**Protein content of human MIA PaCa-2 pancreatic cancer cells treated with DMSO vehicle [1-310 of 6823]**

MIA PaCa-2 is a pancreatic ductal adenocarcinoma cell line. The cells were treated for 24 h with DMSO, the vehicle used for the USP9X inhibitors in this study, and whole-cell lysates were measured by label-free DIA proteomics.

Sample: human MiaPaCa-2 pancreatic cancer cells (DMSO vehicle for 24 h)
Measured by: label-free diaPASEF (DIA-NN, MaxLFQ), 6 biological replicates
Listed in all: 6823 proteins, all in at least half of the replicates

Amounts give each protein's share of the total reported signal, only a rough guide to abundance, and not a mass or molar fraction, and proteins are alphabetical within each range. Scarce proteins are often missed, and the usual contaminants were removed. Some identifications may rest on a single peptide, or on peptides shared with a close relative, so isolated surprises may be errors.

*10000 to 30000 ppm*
H2BC1 (Histone H2B type 1-A); H4C1 (Histone H4).

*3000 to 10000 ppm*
ACTB (Actin, cytoplasmic 1); ANXA1 (Annexin A1); ANXA2 (Annexin A2); EEF1A1/EEF1A1P5 (Elongation factor 1-alpha 1); EEF2 (Elongation factor 2); ENO1 (Alpha-enolase); GAPDH (Glyceraldehyde-3-phosphate dehydrogenase); H1-5 (Histone H1.5); H2AC21 (Histone H2A type 2-B); H2AC4/H2AZ1/H2AC20/… (Histone H2A type 1-B/E); H2BC12/H2BC12L/H2BC5/… (Histone H2B type 1-K); H3-7 (Histone H3-7); HNRNPA2B1 (Heterogeneous nuclear ribonucleoproteins A2/B1); HSP90AA1/HSP90AB1 (Heat shock protein HSP 90-alpha); HSP90AB1/HSP90AB3P (Heat shock protein HSP 90-beta); HSPA5 (Endoplasmic reticulum chaperone BiP); HSPD1 (60 kDa heat shock protein, mitochondrial); HSPE1 (10 kDa heat shock protein, mitochondrial); KRT18/KRT19 (Keratin, type I cytoskeletal 18); KRT8/VIM/KRT7 (Keratin, type II cytoskeletal 8); LDHA (L-lactate dehydrogenase A chain); NCL (Nucleolin); PFN1 (Profilin-1); PKM (Pyruvate kinase PKM); PPIA (Peptidyl-prolyl cis-trans isomerase A); PRDX1 (Peroxiredoxin-1); RPS16 (Small ribosomal subunit protein uS9); RPS27A/UBA52 (Ubiquitin-ribosomal protein eS31 fusion protein); RPS8 (Small ribosomal subunit protein eS8).
SLC25A5/SLC25A6 (ADP/ATP translocase 2); TRAP1 (Heat shock protein 75 kDa, mitochondrial); TUBA1C (Tubulin alpha-1C chain); TUBA4A/TUBA3E/TUBA1C (Tubulin alpha-4A chain); VIM (Vimentin).

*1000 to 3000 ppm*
AHCY (Adenosylhomocysteinase); AHNAK (Neuroblast differentiation-associated protein AHNAK); ALDH1A1/ALDH2 (Aldehyde dehydrogenase 1A1); ALDOA (Fructose-bisphosphate aldolase A); APEX1 (DNA repair nuclease/redox regulator APEX1); ARF4/ARF1/ARF5 (ADP-ribosylation factor 4); ATP5F1A (ATP synthase F(1) complex subunit alpha, mitochondrial); ATP5F1B (ATP synthase F(1) complex subunit beta, mitochondrial); CALR (Calreticulin); CANX (Calnexin); CCT4 (T-complex protein 1 subunit delta); CCT8 (T-complex protein 1 subunit theta); CD44 (CD44 antigen); CFL1 (Cofilin-1); CLIC1 (Chloride intracellular channel protein 1); CLTC (Clathrin heavy chain 1); CS (Citrate synthase, mitochondrial); DDX39A/DDX39B (ATP-dependent RNA helicase DDX39A); EEF1B2 (Elongation factor 1-beta); EEF1G (Elongation factor 1-gamma); EIF4A1/EIF4A2 (Eukaryotic initiation factor 4A-I); EIF4A3/EIF4A1/EIF4A2 (Eukaryotic initiation factor 4A-III); EIF5A/EIF5A2 (Eukaryotic translation initiation factor 5A-1); EZR/MSN/RDX (Ezrin); FUS/TAF15 (RNA-binding protein FUS); GSTP1 (Glutathione S-transferase P); H1-4/H1-3/H1-2 (Histone H1.4); H2AZ1/H2AZ2 (Histone H2A.Z); H2BC26 (Histone H2B type 3-B); HMGA1 (High mobility group protein HMG-I/HMG-Y).
HNRNPA1 (Heterogeneous nuclear ribonucleoprotein A1); HNRNPA3 (Heterogeneous nuclear ribonucleoprotein A3); HNRNPC (Heterogeneous nuclear ribonucleoproteins C1/C2); HNRNPDL/HNRNPD (Heterogeneous nuclear ribonucleoprotein D-like); HNRNPH1 (Heterogeneous nuclear ribonucleoprotein H); HNRNPK (Heterogeneous nuclear ribonucleoprotein K); HNRNPM (Heterogeneous nuclear ribonucleoprotein M); HNRNPR/SYNCRIP (Heterogeneous nuclear ribonucleoprotein R); HNRNPU (Heterogeneous nuclear ribonucleoprotein U); HSP90AB2P (Putative heat shock protein HSP 90-beta 2); HSP90B1 (Endoplasmin); HSPA8 (Heat shock cognate 71 kDa protein); HSPA9 (Stress-70 protein, mitochondrial); LGALS1 (Galectin-1); LMNA/LMNB1/LMNB2 (Prelamin-A/C); LRRC59 (Leucine-rich repeat-containing protein 59); MDH1 (Malate dehydrogenase, cytoplasmic); MDH2 (Malate dehydrogenase, mitochondrial); NME1/NME2 (Nucleoside diphosphate kinase A); NME2P1/NME1/NME2 (Putative nucleoside diphosphate kinase); NPM1 (Nucleophosmin); P4HB (Protein disulfide-isomerase); PCBP3/PCBP2 (Poly(rC)-binding protein 3); PCK2 (Phosphoenolpyruvate carboxykinase [GTP], mitochondrial); PDIA3 (Protein disulfide-isomerase A3); PDIA4 (Protein disulfide-isomerase A4); PGAM1 (Phosphoglycerate mutase 1); PGK1 (Phosphoglycerate kinase 1); PHB1 (Prohibitin 1); PHB2 (Prohibitin-2).
PODXL (Podocalyxin); PPIB (Peptidyl-prolyl cis-trans isomerase B); PRDX2/PRDX1 (Peroxiredoxin-2); PRDX3 (Thioredoxin-dependent peroxide reductase, mitochondrial); PRDX6 (Peroxiredoxin-6); PRSS1 (Serine protease 1); PTMA (Prothymosin alpha); PYGB (Glycogen phosphorylase, brain form); PYGL/PYGB/PYGM (Glycogen phosphorylase, liver form); RAB13/RAB15/RAB8A/… (Ras-related protein Rab-13); RAB7A (Ras-related protein Rab-7a); RACK1 (Small ribosomal subunit protein RACK1); RAN (GTP-binding nuclear protein Ran); RPL10A (Large ribosomal subunit protein uL1); RPL12 (Large ribosomal subunit protein uL11); RPL13 (Large ribosomal subunit protein eL13); RPL13A (Large ribosomal subunit protein uL13); RPL14 (Large ribosomal subunit protein eL14); RPL15 (Large ribosomal subunit protein eL15); RPL17 (Large ribosomal subunit protein uL22); RPL19 (Large ribosomal subunit protein eL19); RPL22 (Large ribosomal subunit protein eL22); RPL23 (Large ribosomal subunit protein uL14); RPL23A (Large ribosomal subunit protein uL23); RPL24 (Large ribosomal subunit protein eL24); RPL26/RPL26L1 (Large ribosomal subunit protein uL24); RPL27 (Large ribosomal subunit protein eL27); RPL27A (Large ribosomal subunit protein uL15); RPL3 (Large ribosomal subunit protein uL3); RPL30 (Large ribosomal subunit protein eL30).
RPL31 (Large ribosomal subunit protein eL31); RPL34 (Large ribosomal subunit protein eL34); RPL35 (Large ribosomal subunit protein uL29); RPL35A (Large ribosomal subunit protein eL33); RPL4 (Large ribosomal subunit protein uL4); RPL6 (Large ribosomal subunit protein eL6); RPL7 (Large ribosomal subunit protein uL30); RPL7A (Large ribosomal subunit protein eL8); RPL8 (Large ribosomal subunit protein uL2); RPLP0 (Large ribosomal subunit protein uL10); RPS11 (Small ribosomal subunit protein uS17); RPS12 (Small ribosomal subunit protein eS12); RPS13 (Small ribosomal subunit protein uS15); RPS14 (Small ribosomal subunit protein uS11); RPS15A (Small ribosomal subunit protein uS8); RPS18 (Small ribosomal subunit protein uS13); RPS2 (Small ribosomal subunit protein uS5); RPS20 (Small ribosomal subunit protein uS10); RPS21 (Small ribosomal subunit protein eS21); RPS23 (Small ribosomal subunit protein uS12); RPS25 (Small ribosomal subunit protein eS25); RPS28 (Small ribosomal subunit protein eS28); RPS3 (Small ribosomal subunit protein uS3); RPS3A (Small ribosomal subunit protein eS1); RPS4X (Small ribosomal subunit protein eS4, X isoform); RPS6 (Small ribosomal subunit protein eS6); RPS9 (Small ribosomal subunit protein uS4); RPSA (Small ribosomal subunit protein uS2); SEC61A1 (Protein transport protein Sec61 subunit alpha isoform 1); SET (Protein SET).
SLC25A3 (Solute carrier family 25 member 3); SNRPB (Small nuclear ribonucleoprotein-associated proteins B and B'); SNRPD3 (Small nuclear ribonucleoprotein Sm D3); SOD1 (Superoxide dismutase [Cu-Zn]); SSB (Lupus La protein); TKT (Transketolase); TPI1 (Triosephosphate isomerase); TUBA3E/TUBA1C (Tubulin alpha-3E chain); TUBAL3/TUBA4A/TUBA3E/… (Tubulin alpha chain-like 3); TUBB (Tubulin beta chain); TUBB4A/TUBB/TUBB4B/… (Tubulin beta-4A chain); TUFM (Elongation factor Tu, mitochondrial); TXN (Thioredoxin); UBA1 (Ubiquitin-like modifier-activating enzyme 1); VDAC1 (Non-selective voltage-gated ion channel VDAC1); VDAC2 (Non-selective voltage-gated ion channel VDAC2); YWHAE (14-3-3 protein epsilon); YWHAQ/YWHAB/YWHAG/… (14-3-3 protein theta).

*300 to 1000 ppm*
ACAT1 (Acetyl-CoA acetyltransferase, mitochondrial); ACTA2/ACTA1 (Actin, aortic smooth muscle); ACTN4/ACTN1 (Alpha-actinin-4); ANP32A (Acidic leucine-rich nuclear phosphoprotein 32 family member A); ANP32B (Acidic leucine-rich nuclear phosphoprotein 32 family member B); ANXA5 (Annexin A5); APRT (Adenine phosphoribosyltransferase); ATIC (Bifunctional purine biosynthesis protein ATIC); ATP5MF (ATP synthase F(0) complex subunit f, mitochondrial); ATP5MG (ATP synthase F(0) complex subunit g, mitochondrial); BSG (Basigin); C1QBP (Complement component 1 Q subcomponent-binding protein, mitochondrial); CALU (Calumenin); CAP1 (Adenylyl cyclase-associated protein 1); CAP2/CAP1 (Adenylyl cyclase-associated protein 2); CAPZB (F-actin-capping protein subunit beta); CCT2 (T-complex protein 1 subunit beta); CCT3 (T-complex protein 1 subunit gamma); CCT5 (T-complex protein 1 subunit epsilon).
CCT6A (T-complex protein 1 subunit zeta); CLTCL1/CLTC (Clathrin heavy chain 2); COTL1 (Coactosin-like protein); CSTB (Cystatin-B); CTSD (Cathepsin D); CYCS (Cytochrome c); DDX21 (Nucleolar RNA helicase 2); DDX5/DDX17 (Probable ATP-dependent RNA helicase DDX5); DHX9 (ATP-dependent RNA helicase A); ECHS1 (Enoyl-CoA hydratase, mitochondrial); EEF1D (Elongation factor 1-delta); EIF6 (Eukaryotic translation initiation factor 6); ERP29 (Endoplasmic reticulum resident protein 29); FBL (rRNA 2'-O-methyltransferase fibrillarin); FKBP1A (Peptidyl-prolyl cis-trans isomerase FKBP1A); FLNA (Filamin-A); FLNB (Filamin-B); FNDC3A (Fibronectin type-III domain-containing protein 3A); GANAB (Neutral alpha-glucosidase AB).
GARS1 (Glycine--tRNA ligase); GDI1/GDI2 (Rab GDP dissociation inhibitor alpha); GDI2 (Rab GDP dissociation inhibitor beta); GLO1 (Lactoylglutathione lyase); GNAI2/GNAI3/GNAT2/… (Guanine nucleotide-binding protein G(i) subunit alpha-2); GOT2 (Aspartate aminotransferase, mitochondrial); GPI (Glucose-6-phosphate isomerase); H3C1/H3-3A/H3C15 (Histone H3.1); HADHA (Trifunctional enzyme subunit alpha, mitochondrial); HADHB (Trifunctional enzyme subunit beta, mitochondrial); HMGB1 (High mobility group protein B1); HNRNPAB (Heterogeneous nuclear ribonucleoprotein A/B); HNRNPD (Heterogeneous nuclear ribonucleoprotein D0); HSPB1 (Heat shock protein beta-1); HYOU1 (Hypoxia up-regulated protein 1); IDH1/IDH2 (Isocitrate dehydrogenase [NADP] cytoplasmic); ILF3 (Interleukin enhancer-binding factor 3); KARS1 (Lysine--tRNA ligase); KHDRBS3/KHDRBS1 (KH domain-containing, RNA-binding, signal transduction-associated protein 3).
KRT19 (Keratin, type I cytoskeletal 19); LAMP1 (Lysosome-associated membrane glycoprotein 1); LIPA (Lysosomal acid lipase/cholesteryl ester hydrolase); LRPPRC (Leucine-rich PPR motif-containing protein, mitochondrial); MIF (Macrophage migration inhibitory factor); MT2A/MT1E/MT1X (Metallothionein-2); NARS1 (Asparagine--tRNA ligase, cytoplasmic); NONO (Non-POU domain-containing octamer-binding protein); NOP2 (28S rRNA (cytosine(4447)-C(5))-methyltransferase); NQO1 (NAD(P)H dehydrogenase [quinone] 1); NUP93 (Nuclear pore complex protein Nup93); PABPC1/PABPC1L/PABPC3 (Polyadenylate-binding protein 1); PARK7 (Parkinson disease protein 7); PDIA6 (Protein disulfide-isomerase A6); PEBP1 (Phosphatidylethanolamine-binding protein 1); PPA1 (Inorganic pyrophosphatase); PRKCSH (Glucosidase 2 subunit beta); PSAT1 (Phosphoserine aminotransferase); PSMA1 (Proteasome subunit alpha type-1).
PSMA7 (Proteasome subunit alpha type-7); PTBP1 (Polypyrimidine tract-binding protein 1); PTBP3/PTBP1 (Polypyrimidine tract-binding protein 3); PTMS (Parathymosin); RAB1A/RAB1B (Ras-related protein Rab-1A); RAB2A/RAB2B (Ras-related protein Rab-2A); RAB5A/RAB5C/RAB5B (Ras-related protein Rab-5A); RAC2/RHOQ/RAC3/… (Ras-related C3 botulinum toxin substrate 2); RAP2A/RAP2B/RAP2C (Ras-related protein Rap-2a); RHOC/RHOA (Rho-related GTP-binding protein RhoC); RPL10 (Large ribosomal subunit protein uL16); RPL11 (Large ribosomal subunit protein uL5); RPL18 (Large ribosomal subunit protein eL18); RPL18A (Large ribosomal subunit protein eL20); RPL21 (Large ribosomal subunit protein eL21); RPL28 (Large ribosomal subunit protein eL28); RPL29 (Large ribosomal subunit protein eL29); RPL32 (Large ribosomal subunit protein eL32); RPL38 (Large ribosomal subunit protein eL38).
RPL5 (Large ribosomal subunit protein uL18); RPL9 (Large ribosomal subunit protein uL6); RPN1 (Dolichyl-diphosphooligosaccharide--protein glycosyltransferase subunit 1); RPS15 (Small ribosomal subunit protein uS19); RPS19 (Small ribosomal subunit protein eS19); RPS5 (Small ribosomal subunit protein uS7); RPS7 (Small ribosomal subunit protein eS7); RTN4 (Reticulon-4); RUVBL1 (RuvB-like 1); RUVBL2 (RuvB-like 2); SFPQ/NONO (Splicing factor, proline- and glutamine-rich); SLC25A4/SLC25A6 (ADP/ATP translocase 1); SLC25A6 (ADP/ATP translocase 3); SNRPD2 (Small nuclear ribonucleoprotein Sm D2); SNRPE (Small nuclear ribonucleoprotein E); SNU13 (NHP2-like protein 1); SRSF1 (Serine/arginine-rich splicing factor 1); SRSF2/SRSF8 (Serine/arginine-rich splicing factor 2); SRSF3 (Serine/arginine-rich splicing factor 3).
SRSF4/SRSF5/SRSF6 (Serine/arginine-rich splicing factor 4); SRSF7 (Serine/arginine-rich splicing factor 7); SSBP1 (Single-stranded DNA-binding protein, mitochondrial); STIP1 (Stress-induced-phosphoprotein 1); STMN1/STMN2 (Stathmin); SYNCRIP (Heterogeneous nuclear ribonucleoprotein Q); TALDO1 (Transaldolase); TCP1 (T-complex protein 1 subunit alpha); TFRC (Transferrin receptor protein 1); TUBB3/TUBB6 (Tubulin beta-3 chain); UAP1 (UDP-N-acetylhexosamine pyrophosphorylase); VCL (Vinculin); VCP (Transitional endoplasmic reticulum ATPase); VDAC3 (Non-selective voltage-gated ion channel VDAC3); WARS1 (Tryptophan--tRNA ligase, cytoplasmic); XRCC5 (X-ray repair cross-complementing protein 5); XRCC6 (X-ray repair cross-complementing protein 6); YBX1 (Y-box-binding protein 1); YWHAB (14-3-3 protein beta/alpha).
YWHAG (14-3-3 protein gamma); YWHAZ (14-3-3 protein zeta/delta); ZNF324 (Zinc finger protein 324A).

Histones, actin, keratins 8 and 18, vimentin and GAPDH dominate the top of the list. Mitochondrial chaperones (TRAP1, HSPD1, HSPE1, HSPA9) and the ER chaperone BiP are also among the most abundant proteins.